## UBX6 UBX domain-containing protein 6, Saccharomyces cerevisiae [P47049]

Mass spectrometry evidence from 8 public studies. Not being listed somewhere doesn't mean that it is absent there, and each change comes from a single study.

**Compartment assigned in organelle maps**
nucleus [yeast cells]

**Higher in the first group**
rpn4 deletion vs wild type, both untreated [wild-type Saccharomyces cerevisiae cells grown in SCD medium]: quantified only in rpn4 untreated (n=4)
42 °C for 60 min vs 25 °C, Hsf1-depleted Msn2/4-deleted cells [Saccharomyces cerevisiae cells]: quantified only in Mutant pellet 42C (n=3)
37 °C for 60 min vs 25 °C, Hsf1-depleted Msn2/4-deleted cells [Saccharomyces cerevisiae cells]: quantified only in Mutant pellet 37C (n=3)
2 h glycerol at 37°C vs glucose, wild type [Saccharomyces cerevisiae BY4741 cells]: 4.8× (n=4)
2 ug/ml tunicamycin (3 h) vs untreated [whole-cell homogenate of Saccharomyces cerevisiae (strain SSY122) cells grown in SCD medium]: quantified only in tunicamycin (n=3)
oleate vs glucose as carbon source [whole cells of Saccharomyces cerevisiae strain BY4741]: 1.9× (n=4)

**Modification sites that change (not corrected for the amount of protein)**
S369 phosphorylation (P47049): rapamycin for 1 h vs untreated, in npr1 deletion cells [Saccharomyces cerevisiae cells grown in synthetic dextrose complete medium]: 2× higher (n=3)
S369 phosphorylation (P47049): PKA inhibitor vs untreated, in exponential growth [Saccharomyces cerevisiae cells grown in SD medium]: 2.5× higher (n=3)
S369 phosphorylation (P47049): nitrogen starvation vs exponential growth, wild type [Saccharomyces cerevisiae wild-type cells grown in synthetic dextrose complete medium]: 2× lower (n=6)